# AHCY – Adenosylhomocysteinase, Felis catus

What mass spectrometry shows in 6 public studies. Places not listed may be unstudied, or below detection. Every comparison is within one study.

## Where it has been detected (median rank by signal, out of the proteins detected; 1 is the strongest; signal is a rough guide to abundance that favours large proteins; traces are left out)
  oocytes; no. 63 of 3200 (1 study)
  renal cortex; no. 90 of 2600 (1 study)
  renal medulla; no. 120 of 2400 (1 study)
  connective tissue; no. 200 of 1800 (1 study)
  skeletal muscle; no. 490 of 2100 (1 study)
  brain; no. 410 of 1300 (1 study)
  heart; no. 280 of 530 (1 study)
  blood serum; no. 520 of 1600 (1 study)